# Homo sapiens FBXL6 – F-box/LRR-repeat protein 6

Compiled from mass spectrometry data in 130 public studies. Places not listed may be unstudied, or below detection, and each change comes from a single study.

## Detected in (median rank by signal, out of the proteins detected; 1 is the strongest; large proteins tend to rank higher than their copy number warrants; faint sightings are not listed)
  NIH:OVCAR-3 cells — rank 290 of 4900 (1 study)
  KURAMOCHI cells — rank 350 of 5100 (1 study)
  OVSAHO cells — rank 410 of 5000 (1 study)
  ES-2 cells — rank 430 of 4800 (1 study)
  IGROV1 cells — rank 520 of 5200 (1 study)
  CaOV3 cells — rank 710 of 5000 (1 study)
  NT2-D1 cells — rank 820 of 4800 (1 study)
  LS174T cells — rank 1900 of 6000 (1 study)
  A375R cells — rank 2100 of 5600 (1 study)
  JHOC-5 cells — rank 2900 of 6900 (2 studies, 370 to 5500)
  T-REx-293 cells — rank 3400 of 8900 (1 study)
  KM12 cells — rank 2900 of 6700 (1 study)
  renal proximal tubular epithelial cells (Homo sapiens with BK polyomavirus) — rank 3100 of 7500 (1 study)
  SW1463 cells — rank 3400 of 8600 (1 study)
  GP2d cells — rank 3100 of 6700 (1 study)
  low-grade serous ovarian cancer cells — rank 2200 of 3400 (1 study)
  AML cells — rank 2900 of 5700 (1 study)
  breast tumor — rank 2600 of 4600 (1 study)
  OVCAR-8 cells — rank 3200 of 6600 (1 study)
  RKO cells — rank 3400 of 7100 (4 studies, 2600 to 4700)
  SUM159PT cells — rank 3200 of 6400 (1 study)
  renal proximal tubular epithelial cells — rank 3500 of 7500 (1 study)
  NCI-H660 cells — rank 4000 of 9500 (1 study)
  MCF7 and T47D cells — rank 3600 of 7400 (1 study)
  HCT-15 cells — rank 3100 of 5400 (1 study)
  OVCAR-3 cells — rank 3900 of 8700 (2 studies, 3700 to 4200)
  HepG2 cells — rank 3900 of 8200 (5 studies, 3500 to 6200)
  embryoid bodies — rank 4200 of 9500 (1 study)
  OE33 cells — rank 3200 of 5500 (1 study)
  SCaBER cells — rank 3200 of 5400 (1 study)
  induced pluripotent stem cells — rank 4000 of 7800 (5 studies, 3900 to 5500)
  SK-MEL-2 cells — rank 3700 of 6600 (1 study)
  1321N1 cells — rank 4700 of 11000 (1 study)
  HCT116 cells — rank 3900 of 7200 (11 studies, middle half 3400 to 4600)
  U2OS cells — rank 4200 of 8000 (4 studies, 3000 to 5400)
  MCF7 cells — rank 4100 of 8000 (7 studies, 2700 to 5500)
  KYSE-270 cells — rank 4200 of 8300 (1 study)
  THP-1 cells — rank 3700 of 6200 (3 studies, 3600 to 4500)
  LPS141 cells — rank 3900 of 6600 (1 study)
  LS1034 cells — rank 4200 of 7900 (1 study)
  MDA-MB-231 cells — rank 4700 of 9400 (3 studies, 3700 to 6300)
  peripheral blood leukemia cells — rank 3700 of 5800 (1 study)
  T47D cells — rank 3700 of 5900 (1 study)
  LS180 cells — rank 5100 of 11000 (1 study)
  HT-29 cells — rank 4300 of 7500 (3 studies, 2000 to 5600)
  SKM-1 cells — rank 3800 of 6000 (1 study)
  SW1990 cells — rank 4200 of 7000 (1 study)
  SU.86.86 cells — rank 4500 of 7900 (1 study)
  urothelial cells (Homo sapiens with BK polyomavirus) — rank 4400 of 7500 (1 study)
  LNCaP cells — rank 4800 of 8800 (1 study)
  SK-MEL-147 cells — rank 4500 of 8000 (1 study)
  jejunal enteroids — rank 4200 of 6700 (1 study)
  Huh7 cells — rank 4400 of 7400 (5 studies, 3800 to 6800)
  EGI-1 cells — rank 3900 of 5800 (1 study)
  LM2 cells — rank 4400 of 7400 (1 study)
  HMC3 cells — rank 4700 of 8200 (1 study)
  lymphoma cell lines — rank 5000 of 9100 (1 study)
  PC-3 cells — rank 5000 of 9000 (1 study)
  MV4-11 cells — rank 4700 of 8100 (2 studies, 4400 to 5100)
  22Rv1 cells — rank 4500 of 7300 (1 study)
  KM12SM cells — rank 4300 of 6700 (1 study)
  KCNR cells — rank 5000 of 8700 (1 study)
  Mast97 cells — rank 5000 of 8700 (1 study)
  MIA PaCa-2 cells — rank 5000 of 8600 (1 study)
  JJN-3 cells — rank 4900 of 8400 (1 study)
  OCI-AML2 cells — rank 4200 of 6100 (1 study)
  RC-K8 cells — rank 4800 of 7800 (1 study)
  iPSC-derived cardiomyocytes — rank 5600 of 11000 (1 study)
  MDA-MB-468 cells — rank 5600 of 11000 (1 study)
  urothelial cells — rank 4700 of 7500 (1 study)
  CD4+ T cells — rank 4700 of 7700 (1 study)
  MFM223 and MDA-MB-231 cells — rank 4500 of 6900 (1 study)
  Flp-In T-REx 293 cells — rank 4900 of 8300 (1 study)
  MM.1S cells — rank 5000 of 8300 (1 study)
  cultured cancer cells — rank 5000 of 8300 (1 study)
  glioblastoma cells — rank 4700 of 7200 (1 study)
  MAST109 cells — rank 5200 of 8700 (1 study)
  K562 cells — rank 4900 of 7900 (2 studies, 4800 to 5100)
  Jurkat cells — rank 5100 of 8300 (2 studies, 5000 to 5200)
  A549 cells — rank 5000 of 7900 (3 studies, 4600 to 6100)
  A375 cells — rank 5000 of 8000 (3 studies, 2500 to 5100)
  A431 cells — rank 5100 of 8000 (2 studies, 5000 to 5200)
  OV231 cells — rank 4900 of 7200 (1 study)
  D283 Med cells — rank 5800 of 9600 (1 study)
  HaCaT cells — rank 5700 of 9000 (2 studies, 5400 to 6000)
  SW480 cells — rank 5700 of 8800 (2 studies, 5000 to 6400)
  NCI-H929 cells — rank 5600 of 8500 (1 study)
  SH-SY5Y cells — rank 6100 of 9400 (3 studies, 5600 to 6400)
  prostate cancer cells — rank 6200 of 9600 (1 study)
  embryonic stem cells — rank 6100 of 9000 (1 study)
  HEK293 cells — rank 6400 of 9800 (2 studies, 5900 to 6800)
  kidney tubular epithelial cells — rank 6200 of 9200 (1 study)
  Merkel cell carcinoma xenograft tumor (Homo sapiens with Mus musculus) — rank 7400 of 11000 (1 study)

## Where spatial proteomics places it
  nucleus — U2OS cells, NCI-H1975 cells, NCI-H2009 cells, NCI-H727 cells
  nucleus/chromatin — U2OS cells

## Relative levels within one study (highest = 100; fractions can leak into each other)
  HCC1937 cells 100, HCC1954 cells 65, HCC1187 cells 62, HCC1569 cells 51, down to BT-549 cells 44
  T47D cells 100, HCC1143 cells 58, CAL-51 cells 51, MCF7 cells 50, down to BT-20 cells 41
  RKO cells 100, induced pluripotent stem cells 52, HT-29 cells 42
  KYSE-270 cells 100, SU.86.86 cells 68, TT cells 18
  NIH:OVCAR-3 cells 100, KURAMOCHI cells 99, CaOV3 cells 89, JHOC-5 cells 86, down to ES-2 cells 72

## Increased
  primary B cells isolated from human peripheral blood and cultured | EBV infection (2 days) vs uninfected | 1.8x (n=3)
  primary B cells isolated from human peripheral blood and cultured | EBV infection (4 days) vs uninfected | 1.5x (n=3)
  surgically resected breast tissue from patients with triple-negative breast cancer | triple-negative breast tumor vs matched adjacent non-tumor tissue | 2.2x (n=9)
  patient-derived GNS166 glioma stem cells cultured as adherent neural stem cell cultures | 5 µM FRB56 vs untreated | 1.7x (n=4)
  human HT-1080 cells | NCGC-6782 (1 µM, 24 h) vs DMSO | 2.5x (n=4)
  human induced pluripotent stem cells 201B7 vs human dermal fibroblasts HDF1388 in culture | iPSC 201B7 vs parental dermal fibroblasts | quantified only in iPSC (n=3)
  human K029A melanoma cells | chronic BRAF-inhibitor resistant vs parental, both DMSO-treated | 1.9x (n=3)
  human LX2 hepatic stellate cells | 25% cell-free amniotic fluid vs none, both with TGFb | 1.6x (n=3)
  human PaTu-8988T pancreatic cancer cells | 500 nM brequinar (24 h) vs DMSO | 1.3x (n=3)
  human PaTu-8988T pancreatic cancer cells | 5 uM brequinar (24 h) vs DMSO | 2.4x (n=3)
  human SKOV3-IP1 ovarian cancer cells | 500 nM decitabine vs untreated | quantified only in decitabine (n=3)

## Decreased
  human A375 melanoma cells | riboflavin-deficient vs 1 µM riboflavin medium, 144 h | 2.1x (n=5)
  human A431 epidermoid carcinoma cells | gefitinib (48 h) vs untreated, both with control siRNA | 1.4x (n=3)
  colorectal cancer patient-derived organoid cells expanded in culture | interferon gamma (600 ng/ml, 48 h) vs DMSO vehicle control | 2.1x (n=3)
  cultured human cells | covalent PIN1 inhibitor CL41 vs DMSO | 1.9x (n=2)
  cultured human cells | covalent PIN1 inhibitor CL71 vs DMSO | 1.3x (n=2)
  cultured human cells | covalent PIN1 inhibitor CL74 vs DMSO | 1.4x (n=2)
  embryoid bodies differentiated from human H9 embryonic stem cells vs human H9 embryonic stem cells | embryoid body differentiation vs undifferentiated stem cells | 1.6x (n=3)
  embryoid bodies differentiated from human HS980 embryonic stem cells vs human HS980 embryonic stem cells | embryoid body differentiation vs undifferentiated stem cells | 2x (n=3)
  human HCT-116 colon cancer cells | CB039 (24 h) vs DMSO | 2.5x (n=4)
  human HCT-116 colon cancer cells | CB093 (24 h) vs DMSO | 1.8x (n=4)
  human HCT116 cells with auxin-inducible degron-tagged UPF1 | auxin-induced UPF1 depletion (15 h) vs DMSO | 2x (n=5)
  human HCT116 cells with auxin-inducible degron-tagged UPF1 | auxin-induced UPF1 depletion (18 h) vs DMSO | 2x (n=5)
  human HCT116 cells with auxin-inducible degron-tagged UPF1 | auxin-induced UPF1 depletion (24 h) vs DMSO | 2.8x (n=4)
  human HCT116 cells | indisulam (24 h) vs DMSO | 2.8x (n=6)
  human HT-1080 fibrosarcoma cells | elesclomol with CuCl2 vs vehicle (DMSO) | 1.5x (n=3)
  human HT29 colorectal cancer cells | PHD2 and GSTP1 double knockout vs control | 2x (n=3)
  human Huh7 hepatoma cells | 10 mM FAC with copper vs untreated | 1.6x (n=4)
  NP-40-insoluble fraction of human IMR90 lung fibroblasts | replicative senescent vs proliferative | 1.7x (n=4)
  proliferative early-passage human IMR90 lung fibroblasts | Inflachromene (5 days) vs untreated | quantified only in untreated (n=3)
  proliferative early-passage human IMR90 lung fibroblasts | DMAG-17 (3 days) vs untreated | quantified only in untreated (n=3)
  H9 human embryonic stem cells differentiating into induced neurons by NGN2 induction | day 2 vs day 0 of neuronal differentiation | 1.4x (n=2)
  H9 human embryonic stem cells differentiating into induced neurons by NGN2 induction | day 4 vs day 0 of neuronal differentiation | 2.6x (n=2)
  H9 human embryonic stem cells differentiating into induced neurons by NGN2 induction | day 6 vs day 0 of neuronal differentiation | 3.3x (n=2)
  H9 human embryonic stem cells differentiating into induced neurons by NGN2 induction | day 8 vs day 0 of neuronal differentiation | 2.8x (n=2); this study has 2 more such comparisons
  human iPSC-derived cells carrying doxycycline-inducible NGN2, cultured feeder-free | day 7 of neuronal induction vs undifferentiated iPSCs | quantified only in iPSC (n=3)
  human induced pluripotent stem cells differentiated into keratinocytes in culture | day 17 of differentiation vs day 0 | 2.6x (n=5)
  human KOLF2.1J iPSCs differentiated into neurons in culture | day 7 of neuronal differentiation vs undifferentiated iPSCs | 2.3x (n=5)
  human KOLF2.1J iPSCs differentiated into neurons in culture | day 14 of neuronal differentiation vs undifferentiated iPSCs | 3x (n=5)
  lysosomes isolated by Lyso-IP from human K562 CRISPRi cells (total lysosomal extract) | ATP6V1E1 knockdown vs non-targeting control | 4.2x (n=3)
  human LNCaP cells grown in charcoal-stripped serum medium | 10 nM R1881 vs ethanol vehicle | 1.5x (n=3)
  human LNCaP cells | compound T (48 h) vs DMSO | 2.7x (n=3)
  human MCF7 breast cancer cells | tamoxifen-resistant (TAMR) vs parental, both serum-starved and unstimulated | 2.6x (n=3)
  human MCF7 breast cancer cells | tamoxifen-resistant (TAMR) cells with 4-hydroxytamoxifen vs parental cells in normal medium | 1.8x (n=3)
  human MDA-MB-231 breast cancer cells | palbociclib (7 days) vs DMSO, in serum-containing medium | 2.4x (n=2)
  human MDA-MB-231 breast cancer cells | palbociclib (7 days) vs DMSO, serum-free medium for the last 24 h | 2x (n=3)
  human MM.1S multiple myeloma cells | E14 (1 µM, 18 h) vs DMSO | 4.9x (n=4)
  human MOLM-14 acute myeloid leukemia cells | 100 nM crenolanib vs DMSO control | 1.4x (n=3)
  human MOLM-14 acute myeloid leukemia cells | crenolanib plus HPI-1 combination vs DMSO control | 1.6x (n=3)
  human NCI-H1944 lung adenocarcinoma cells | IFN-γ (48 h) vs no IFN-γ, both with negative control siRNA | 1.3x (n=3)
  human NCI-H1944 lung adenocarcinoma cells | IFN-γ (48 h) vs no IFN-γ, both with PTP4A1 siRNA | 1.5x (n=3)
  human NCI-H660 cells | compound T (48 h) vs DMSO | 1.8x (n=3)
  human PANC-1 pancreatic cancer cells | RMC-7977 (168 h) vs DMSO | 1.6x (n=3)
  human PC3 cells | compound T (48 h) vs DMSO | 2.3x (n=3)
  human PSN1 pancreatic cancer cells | JNJ-64619178 plus indisulam (96 h) vs DMSO | 2.1x (n=8)
  human SH-SY5Y neuroblastoma cells | differentiation for 10 days vs undifferentiated, wild type | 2.6x (n=3)
  human SW1222 colorectal cancer cells | hypoxia vs normoxia, both at pH 6.4 | 2.3x (n=3)
  human SW1222 colorectal cancer cells | acidic pH 6.4 vs pH 7.4, both in hypoxia | 2.4x (n=3)
  PMA-differentiated human THP-1 macrophages | MVA infection (12 h) vs mock-infected (12 h) | 1.7x (n=2)
  PMA-differentiated human THP-1 macrophages | MVA infection with cytosine arabinoside (12 h) vs mock-infected (12 h) | 1.6x (n=2)
  human naive pluripotent stem cells differentiated in 2D culture toward trophectoderm | 2% DMSO vs N2B27 medium without DMSO | 1.6x

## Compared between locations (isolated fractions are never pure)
  Homo sapiens | RKO cells vs iPSCs | 1.9x higher (n=3)